APZ42_011610 Glyoxalase I, Daphnia magna

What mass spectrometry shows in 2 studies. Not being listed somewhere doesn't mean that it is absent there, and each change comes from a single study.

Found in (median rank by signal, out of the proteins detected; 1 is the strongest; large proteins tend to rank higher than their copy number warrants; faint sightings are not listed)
whole body; #520 of 4400 (1 study)
gut; #1000 of 5000 (1 study)
whole organism; #940 of 2300 (1 study)